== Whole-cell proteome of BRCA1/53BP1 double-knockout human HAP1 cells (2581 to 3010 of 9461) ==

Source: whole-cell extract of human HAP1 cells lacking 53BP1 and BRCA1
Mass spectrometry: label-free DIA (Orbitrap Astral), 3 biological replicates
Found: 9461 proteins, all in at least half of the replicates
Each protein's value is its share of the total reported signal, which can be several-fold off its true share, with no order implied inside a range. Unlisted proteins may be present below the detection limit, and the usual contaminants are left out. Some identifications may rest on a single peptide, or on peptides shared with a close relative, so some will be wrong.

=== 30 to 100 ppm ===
AARSD1, Alanyl-tRNA editing protein Aarsd1
ABCB7, Iron-sulfur clusters transporter ABCB7, mitochondrial
ABHD10, Palmitoyl-protein thioesterase ABHD10, mitochondrial
ACAA1, 3-ketoacyl-CoA thiolase, peroxisomal
ACSL1, Long-chain-fatty-acid--CoA ligase 1
ADI1, Acireductone dioxygenase
ADK, Adenosine kinase
AKAP17A, A-kinase anchor protein 17A
AKT1S1, Proline-rich AKT1 substrate 1
AP1S1, AP-1 complex subunit sigma-1A
APPL1, DCC-interacting protein 13-alpha
ARFGAP1, ADP-ribosylation factor GTPase-activating protein 1
ARHGAP17, Rho GTPase-activating protein 17
ARHGEF12, Rho guanine nucleotide exchange factor 12
ARMCX3, Armadillo repeat-containing X-linked protein 3
AS3MT, Arsenite methyltransferase
ASAH1, Acid ceramidase
ATP13A1, Endoplasmic reticulum transmembrane helix translocase
ATP6V0D1, V-type proton ATPase subunit d 1
ATP6V1C1, V-type proton ATPase subunit C 1
ATRX, Transcriptional regulator ATRX
BABAM2, BRISC and BRCA1-A complex member 2
BAZ1A, Bromodomain adjacent to zinc finger domain protein 1A
BLTP3B/C15orf32, Bridge-like lipid transfer protein family member 3B
BST2, Bone marrow stromal antigen 2
CCDC6, Coiled-coil domain-containing protein 6
CCNT1, Cyclin-T1
CDIPT, CDP-diacylglycerol--inositol 3-phosphatidyltransferase
CDK12, Cyclin-dependent kinase 12
CDK8, Cyclin-dependent kinase 8
CENPE, Centromere-associated protein E
CEP131, Centrosomal protein of 131 kDa
CHD1/CHD2, Chromodomain-helicase-DNA-binding protein 1
CHMP3, Charged multivesicular body protein 3
CKAP2, Cytoskeleton-associated protein 2
CNOT9, CCR4-NOT transcription complex subunit 9
COBLL1, Cordon-bleu protein-like 1
COG8, Conserved oligomeric Golgi complex subunit 8
CRBN, Protein cereblon
CTNNB1, Catenin beta-1
CUL5, Cullin-5
DBR1, Lariat debranching enzyme
DCUN1D1, DCN1-like protein 1
DDX28, Probable ATP-dependent RNA helicase DDX28
DDX4, Probable ATP-dependent RNA helicase DDX4
DDX50, ATP-dependent RNA helicase DDX50
DFFA, DNA fragmentation factor subunit alpha
DHX38, Pre-mRNA-splicing factor ATP-dependent RNA helicase PRP16
DNAJC19, Mitochondrial import inner membrane translocase subunit TIM14
DNTTIP2, Deoxynucleotidyltransferase terminal-interacting protein 2
DUSP23, Dual specificity protein phosphatase 23
EIF1/EIF1B, Eukaryotic translation initiation factor 1
EIF4E2, Eukaryotic translation initiation factor 4E type 2
EMC8, ER membrane protein complex subunit 8
ENOSF1, Mitochondrial enolase superfamily member 1
EPN1, Epsin-1
ERH, Enhancer of rudimentary homolog
ERLIN1, Erlin-1
EXOSC1, Exosome complex component CSL4
EXOSC8, Exosome complex component RRP43
FDXR, NADPH:adrenodoxin oxidoreductase, mitochondrial
FKBP9, Peptidyl-prolyl cis-trans isomerase FKBP9
GADD45GIP1, Large ribosomal subunit protein mL64
GET4, Golgi to ER traffic protein 4 homolog
GINS4, DNA replication complex GINS protein SLD5
GMNN, Geminin
GNL3L, Guanine nucleotide-binding protein-like 3-like protein
GPHN, Gephyrin
GPX8, Probable glutathione peroxidase 8
GTF2E1, General transcription factor IIE subunit 1
GUK1, Guanylate kinase
HAX1, HCLS1-associated protein X-1
HDHD5, Haloacid dehalogenase-like hydrolase domain-containing 5
HEATR3, HEAT repeat-containing protein 3
HEXIM1, Protein HEXIM1
HMG20A, High mobility group protein 20A
HMGA2, High mobility group protein HMGI-C
IMPA1, Inositol monophosphatase 1
INTS8, Integrator complex subunit 8
IPO11, Importin-11
IRF2BP2, Interferon regulatory factor 2-binding protein 2
IVD, Isovaleryl-CoA dehydrogenase, mitochondrial
KDM2A, Lysine-specific demethylase 2A
KLC2/KLC1, Kinesin light chain 2
LAMA5, Laminin subunit alpha-5
LANCL1, Glutathione S-transferase LANCL1
LIG3, DNA ligase 3
LSR, Lipolysis-stimulated lipoprotein receptor
LYRM7, Complex III assembly factor LYRM7
MACROD1, ADP-ribose glycohydrolase MACROD1
MAZ, Myc-associated zinc finger protein
MEMO1, Protein MEMO1
METTL3, N(6)-adenosine-methyltransferase catalytic subunit METTL3
MIPEP, Mitochondrial intermediate peptidase
MKLN1, Muskelin
MNAT1, CDK-activating kinase assembly factor MAT1
MPG, DNA-3-methyladenine glycosylase
MRFAP1, MORF4 family-associated protein 1
MRPL27, Large ribosomal subunit protein bL27m
MRPL9, Large ribosomal subunit protein bL9m
MRPS30, Large ribosomal subunit protein mL65
MTPAP, Poly(A) RNA polymerase, mitochondrial
MYO6, Unconventional myosin-VI
NAP1L5, Nucleosome assembly protein 1-like 5
NBAS, NBAS subunit of NRZ tethering complex
NDUFAF3, NADH dehydrogenase [ubiquinone] 1 alpha subcomplex assembly factor 3
NDUFB3, NADH dehydrogenase [ubiquinone] 1 beta subcomplex subunit 3
NDUFB9, NADH dehydrogenase [ubiquinone] 1 beta subcomplex subunit 9
NEK9, Serine/threonine-protein kinase Nek9
NELFA, Negative elongation factor A
NIPBL, Nipped-B-like protein
NME4, Nucleoside diphosphate kinase, mitochondrial
NOL10, Nucleolar protein 10
NR2F6, Nuclear receptor subfamily 2 group F member 6
NSA2, Ribosome biogenesis protein NSA2 homolog
NT5DC1, 5'-nucleotidase domain-containing protein 1
OCIAD2, OCIA domain-containing protein 2
ORC5, Origin recognition complex subunit 5
OSBPL11/OSBPL10, Oxysterol-binding protein-related protein 11
OSTC, Oligosaccharyltransferase complex subunit OSTC
OSTF1, Osteoclast-stimulating factor 1
OXA1L, Mitochondrial inner membrane protein OXA1L
PAK1/PAK3, Serine/threonine-protein kinase PAK 1
PATJ, InaD-like protein
PDE4DIP, Myomegalin
PHPT1, 14 kDa phosphohistidine phosphatase
PIK3CA, Phosphatidylinositol 4,5-bisphosphate 3-kinase catalytic subunit alpha isoform
PLEKHA2, Pleckstrin homology domain-containing family A member 2
PPIL4, Peptidyl-prolyl cis-trans isomerase-like 4
PPM1A/PPM1B, Protein phosphatase 1A
PPP1R10, Serine/threonine-protein phosphatase 1 regulatory subunit 10
PPP4R2, Serine/threonine-protein phosphatase 4 regulatory subunit 2
PPP4R3A, Serine/threonine-protein phosphatase 4 regulatory subunit 3A
PPWD1, Peptidylprolyl isomerase domain and WD repeat-containing protein 1
PRC1, Protein regulator of cytokinesis 1
PRKD1/PRKD2/PRKD3, Serine/threonine-protein kinase D1
PRMT3, Protein arginine N-methyltransferase 3
PRP4K, Serine/threonine-protein kinase PRP4 homolog
PSAP, Prosaposin
PTGES2, Prostaglandin E synthase 2
PTK7, Inactive tyrosine-protein kinase 7
PUS7, Pseudouridylate synthase 7 homolog
QRICH1, Transcriptional regulator QRICH1
QTRT1, Queuine tRNA-ribosyltransferase catalytic subunit 1
RAB3GAP2, Rab3 GTPase-activating protein non-catalytic subunit
RAB9A/RAB9B, Ras-related protein Rab-9A
RBM28, RNA-binding protein 28
RETSAT, All-trans-retinol 13,14-reductase
RIOX2, Ribosomal oxygenase 2
RPL37, Large ribosomal subunit protein eL37
RPS6KA3, Ribosomal protein S6 kinase alpha-3
RRP15, RRP15-like protein
RRP36, Ribosomal RNA processing protein 36 homolog
RTCA, RNA 3'-terminal phosphate cyclase
RTF1, RNA polymerase-associated protein RTF1 homolog
RUSF1, RUS family member 1
SAAL1, Protein SAAL1
SCARB1, Scavenger receptor class B member 1
SCYL2, SCY1-like protein 2
SENP3, Sentrin-specific protease 3
SETD1A, Histone-lysine N-methyltransferase SETD1A
SGPL1, Sphingosine-1-phosphate lyase 1
SHMT1, Serine hydroxymethyltransferase, cytosolic
SLC35B2, Adenosine 3'-phospho 5'-phosphosulfate transporter 1
SMAD2, Mothers against decapentaplegic homolog 2
SMARCAD1, SWI/SNF-related matrix-associated actin-dependent regulator of chromatin subfamily A containing DEAD/H box 1
SNX4, Sorting nexin-4
SORT1, Sortilin
SPTBN2, Spectrin beta chain, non-erythrocytic 2
SPTLC2, Serine palmitoyltransferase 2
SUPV3L1, ATP-dependent RNA helicase SUPV3L1, mitochondrial
SUZ12, Polycomb protein SUZ12
TBCEL, Tubulin-specific chaperone cofactor E-like protein
TCF25, Ribosome quality control complex subunit TCF25
TELO2, Telomere length regulation protein TEL2 homolog
TERF2IP, Telomeric repeat-binding factor 2-interacting protein 1
TEX261, Protein TEX261
THEM6, Protein THEM6
TMED3, Transmembrane emp24 domain-containing protein 3
TMED5, Transmembrane emp24 domain-containing protein 5
TMEM192, Transmembrane protein 192
TMEM214, Transmembrane protein 214
TMEM245, Transmembrane protein 245
TMEM70, Transmembrane protein 70, mitochondrial
TNS3/TNS1/TNS2, Tensin-3
TP53I3, Quinone oxidoreductase PIG3
TSEN34, tRNA-splicing endonuclease subunit Sen34
UBE2R2, Ubiquitin-conjugating enzyme E2 R2
UBFD1, Ubiquitin domain-containing protein UBFD1
USP46, Ubiquitin carboxyl-terminal hydrolase 46
VAC14, Protein VAC14 homolog
XPO4, Exportin-4
ZMYND8, MYND-type zinc finger-containing chromatin reader ZMYND8
ZNF724/ZNF273/ZNF429/…, Zinc finger protein 724
ZW10, Centromere/kinetochore protein zw10 homolog

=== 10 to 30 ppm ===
AACS, Acetoacetyl-CoA synthetase
AAMDC, Mth938 domain-containing protein
ABCF3, ATP-binding cassette sub-family F member 3
ACBD3, Golgi resident protein GCP60
ACSL4, Long-chain-fatty-acid--CoA ligase 4
ACSS2, Acetyl-coenzyme A synthetase, cytoplasmic
ACYP1, Acylphosphatase-1
ADD3, Gamma-adducin
AKAP8, A-kinase anchor protein 8
AKAP8L, A-kinase anchor protein 8-like
ALDH4A1, Delta-1-pyrroline-5-carboxylate dehydrogenase, mitochondrial
ALG5, Dolichyl-phosphate beta-glucosyltransferase
ALG8, Dolichyl pyrophosphate Glc1Man9GlcNAc2 alpha-1,3-glucosyltransferase
ANKFY1, Rabankyrin-5
AP3S1, AP-3 complex subunit sigma-1
APPL2, DCC-interacting protein 13-beta
ARAF, Serine/threonine-protein kinase A-Raf
ARFIP1, Arfaptin-1
ARID1A, AT-rich interactive domain-containing protein 1A
ATG4B, Cysteine protease ATG4B
ATL2, Atlastin-2
ATP2B1/ATP2B4/ATP2B3, Plasma membrane calcium-transporting ATPase 1
ATP6V1G1, V-type proton ATPase subunit G 1
ATXN2, Ataxin-2
BCAM, Basal cell adhesion molecule
BCAS2, Pre-mRNA-splicing factor SPF27
BPNT2, Golgi-resident adenosine 3',5'-bisphosphate 3'-phosphatase
BRAT1, Integrator complex assembly factor BRAT1
BRD3, Bromodomain-containing protein 3
C8orf33, UPF0488 protein C8orf33
CARS2, Probable cysteine--tRNA ligase, mitochondrial
CASK, Peripheral plasma membrane protein CASK
CCDC50, Coiled-coil domain-containing protein 50
CDC16, Cell division cycle protein 16 homolog
CDCA2, Cell division cycle-associated protein 2
CERS6/CERS5, Ceramide synthase 6
CGGBP1, CGG triplet repeat-binding protein 1
CHID1, Chitinase domain-containing protein 1
CHMP1B, Charged multivesicular body protein 1b
CLPTM1L, Lipid scramblase CLPTM1L
COMMD2, COMM domain-containing protein 2
COMMD3, COMM domain-containing protein 3
COQ7, NADPH-dependent 3-demethoxyubiquinone 3-hydroxylase, mitochondrial
COX15, Heme A synthase COX15
CPD, Carboxypeptidase D
CPSF2, Cleavage and polyadenylation specificity factor subunit 2
CTDSPL2, CTD small phosphatase-like protein 2
CTU2, Cytoplasmic tRNA 2-thiolation protein 2
CUTC, Copper homeostasis protein cutC homolog
CXorf38, Uncharacterized protein CXorf38
DACH1, Dachshund homolog 1
DCPS, m7GpppX diphosphatase
DCTN4, Dynactin subunit 4
DDX11/DDX11L8, ATP-dependent DNA helicase DDX11
DDX49, Probable ATP-dependent RNA helicase DDX49
DHRS4, Dehydrogenase/reductase SDR family member 4
DHX37, Probable ATP-dependent RNA helicase DHX37
DIPK2A, Divergent protein kinase domain 2A
EARS2, Nondiscriminating glutamyl-tRNA synthetase EARS2, mitochondrial
ECE1, Endothelin-converting enzyme 1
EI24, Etoposide-induced protein 2.4 homolog
FANCD2, Fanconi anemia group D2 protein
FLYWCH2, FLYWCH family member 2
GAMT, Guanidinoacetate N-methyltransferase
GATM, Glycine amidinotransferase, mitochondrial
GBF1, Golgi-specific brefeldin A-resistance guanine nucleotide exchange factor 1
GCHFR, GTP cyclohydrolase 1 feedback regulatory protein
GINS1, DNA replication complex GINS protein PSF1
GIT1, ARF GTPase-activating protein GIT1
GLB1, Beta-galactosidase
GLS, Glutaminase kidney isoform, mitochondrial
GMDS, GDP-mannose 4,6 dehydratase
GMPR2, GMP reductase 2
GNL2, Nucleolar GTP-binding protein 2
GRIN2B, Glutamate receptor ionotropic, NMDA 2B
GRIPAP1, GRIP1-associated protein 1
GRK2, Beta-adrenergic receptor kinase 1
GSK3A, Glycogen synthase kinase-3 alpha
GSN, Gelsolin
GSTA4, Glutathione S-transferase A4
GTF2H4, General transcription factor IIH subunit 4
GTF3C5, General transcription factor 3C polypeptide 5
HAGH, Hydroxyacylglutathione hydrolase, mitochondrial
HEATR5A, HEAT repeat-containing protein 5A
HNRNPLL, Heterogeneous nuclear ribonucleoprotein L-like
HPCAL1, Hippocalcin-like protein 1
HPGD, 15-hydroxyprostaglandin dehydrogenase [NAD(+)]
HSDL1, Inactive hydroxysteroid dehydrogenase-like protein 1
IGF2R, Cation-independent mannose-6-phosphate receptor
IMMP2L, Mitochondrial inner membrane protease subunit 2
INCENP, Inner centromere protein
INTS13, Integrator complex subunit 13
IRGQ, Immunity-related GTPase family Q protein
ITGA4, Integrin alpha-4
KPNA6, Importin subunit alpha-7
KRR1, KRR1 small subunit processome component homolog
L1RE1, LINE-1 retrotransposable element ORF1 protein
L2HGDH, L-2-hydroxyglutarate dehydrogenase, mitochondrial
LACTB2, Endoribonuclease LACTB2
LARP4B, La-related protein 4B
LIMD1, LIM domain-containing protein 1
LIMS1, LIM and senescent cell antigen-like-containing domain protein 1
LRBA, Lipopolysaccharide-responsive and beige-like anchor protein
LRCH2, Leucine-rich repeat and calponin homology domain-containing protein 2
LRWD1, Leucine-rich repeat and WD repeat-containing protein 1
LYPLA2, Acyl-protein thioesterase 2
MAGED1, Melanoma-associated antigen D1
MAGED4, Melanoma-associated antigen D4
MBNL1, Muscleblind-like protein 1
MEA1, Male-enhanced antigen 1
MED14, Mediator of RNA polymerase II transcription subunit 14
MEPCE, 7SK snRNA methylphosphate capping enzyme
METAP2, Methionine aminopeptidase 2
METTL13, eEF1A lysine and N-terminal methyltransferase
METTL5, rRNA N(6)-adenosine-methyltransferase METTL5
MFAP1, Microfibrillar-associated protein 1
MIA2/CTAGE3P, Melanoma inhibitory activity protein 2
MPP1, 55 kDa erythrocyte membrane protein
MRGBP, MRG/MORF4L-binding protein
MRPL18, Large ribosomal subunit protein uL18m
MRPL3, Large ribosomal subunit protein uL3m
MRPL43, Large ribosomal subunit protein mL43
MRPS11, Small ribosomal subunit protein uS11m
MRPS14, Small ribosomal subunit protein uS14m
MRPS18A, Large ribosomal subunit protein mL66
MRPS18B, Small ribosomal subunit protein mS40
MTIF3, Translation initiation factor IF-3, mitochondrial
MTM1, Myotubularin
MYO1C, Unconventional myosin-Ic
NAA40, N-alpha-acetyltransferase 40
NADK2, NAD kinase 2, mitochondrial
NCSTN, Nicastrin
NDC1, Nucleoporin NDC1
NDUFA2, NADH dehydrogenase [ubiquinone] 1 alpha subcomplex subunit 2
NFKB2, Nuclear factor NF-kappa-B p100 subunit
NFS1, Cysteine desulfurase
NIBAN2, Protein Niban 2
NLE1, Notchless protein homolog 1
NOL7, U3 small nucleolar RNA-associated protein NOL7
NPLOC4, Nuclear protein localization protein 4 homolog
NUDT1, Oxidized purine nucleoside triphosphate hydrolase
NUMB, Protein numb homolog
OCRL, Inositol polyphosphate 5-phosphatase OCRL
OR5K1/OR5K2, Olfactory receptor 5K1
ORC2, Origin recognition complex subunit 2
OSBPL1A, Oxysterol-binding protein-related protein 1
PAAF1, Proteasomal ATPase-associated factor 1
PALLD, Palladin
PALM2AKAP2/PALM, PALM2-AKAP2 fusion protein
PAM16, Mitochondrial import inner membrane translocase subunit TIM16
PAPSS2, Bifunctional 3'-phosphoadenosine 5'-phosphosulfate synthase 2
PATL1, Protein PAT1 homolog 1
PDS5B, Sister chromatid cohesion protein PDS5 homolog B
PELO, Protein pelota homolog
PIAS4, E3 SUMO-protein ligase PIAS4
PICALM, Phosphatidylinositol-binding clathrin assembly protein
PIK3R4, Phosphoinositide 3-kinase regulatory subunit 4
POLR1E, DNA-directed RNA polymerase I subunit RPA49
POLRMT, DNA-directed RNA polymerase, mitochondrial
PON2, Serum paraoxonase/arylesterase 2
PPP4R1, Serine/threonine-protein phosphatase 4 regulatory subunit 1
PRKAG1/PRKAG2, 5'-AMP-activated protein kinase subunit gamma-1
PRTFDC1, Phosphoribosyltransferase domain-containing protein 1
PSME3IP1, PSME3-interacting protein
PTDSS1, Phosphatidylserine synthase 1
PTK2, Focal adhesion kinase 1
PTP4A1/PTP4A2, Protein tyrosine phosphatase type IVA 1
PURA, Transcriptional activator protein Pur-alpha
QTRT2, Queuine tRNA-ribosyltransferase accessory subunit 2
RAB23, Ras-related protein Rab-23
RABEP1, Rab GTPase-binding effector protein 1
RAD1, Cell cycle checkpoint protein RAD1
RAP2B/RAP2C/RAP2A, Ras-related protein Rap-2b
RBBP5, Retinoblastoma-binding protein 5
RBM22, Pre-mRNA-splicing factor RBM22
RBM33, RNA-binding protein 33
RBM41, RNA-binding protein 41
RBMXL1, RNA binding motif protein, X-linked-like-1
REPS1, RalBP1-associated Eps domain-containing protein 1
REXO2, Oligoribonuclease, mitochondrial
RINT1, RAD50-interacting protein 1
RPP30, Ribonuclease P protein subunit p30
RPS19BP1, Active regulator of SIRT1
RPUSD2, Pseudouridylate synthase RPUSD2
RRAGC/RRAGD, Ras-related GTP-binding protein C
S100A10, Protein S100-A10
SCAF1, Splicing factor, arginine/serine-rich 19
SCAF8/SCAF4, SR-related and CTD-associated factor 8
SELENOH, Selenoprotein H
SEPTIN10, Septin-10
SETD2, Histone-lysine N-methyltransferase SETD2
SETD3, Actin-histidine N-methyltransferase
SHTN1, Shootin-1
SKIC2, Superkiller complex protein 2
SLK, STE20-like serine/threonine-protein kinase
SLX9, Ribosome biogenesis protein SLX9 homolog
SMAP1, Stromal membrane-associated protein 1
SPAG5, Sperm-associated antigen 5
SRA1, Steroid receptor RNA activator 1
STAM, Signal transducing adapter molecule 1
STK39, STE20/SPS1-related proline-alanine-rich protein kinase
STRBP, Spermatid perinuclear RNA-binding protein
STXBP1, Syntaxin-binding protein 1
SWAP70, Switch-associated protein 70
TBC1D25, TBC1 domain family member 25
THOC1, THO complex subunit 1
THOC6, THO complex subunit 6
THUMPD2, U6 snRNA (guanine-N(2))-methyltransferase THUMPD2
TJP2, Tight junction protein 2
TMEM9, Proton-transporting V-type ATPase complex assembly regulator TMEM9
TNKS1BP1, 182 kDa tankyrase-1-binding protein
TOE1, Target of EGR1 protein 1
TOLLIP, Toll-interacting protein
TPD52L1, Tumor protein D53
TRIO, Triple functional domain protein
TTC38, Tetratricopeptide repeat protein 38
TUBAL3, Tubulin alpha chain-like 3
TUBGCP2, Gamma-tubulin complex component 2
TXN2, Thioredoxin, mitochondrial
UBE2H, Ubiquitin-conjugating enzyme E2 H
UBXN4, UBX domain-containing protein 4
UFM1, Ubiquitin-fold modifier 1
UGGT2, UDP-glucose:glycoprotein glucosyltransferase 2
UQCC1, Ubiquinol-cytochrome c reductase complex assembly factor 1
USP22, Ubiquitin carboxyl-terminal hydrolase 22
VASP, Vasodilator-stimulated phosphoprotein
VKORC1L1, Vitamin K epoxide reductase complex subunit 1-like protein 1
VMP1, Vacuole membrane protein 1
VWA8, von Willebrand factor A domain-containing protein 8
WDR48, WD repeat-containing protein 48
WTAP, Pre-mRNA-splicing regulator WTAP
ZBTB40, Zinc finger and BTB domain-containing protein 40
ZNF106, Zinc finger protein 106
ZNF512, Zinc finger protein 512
ZWILCH, Protein zwilch homolog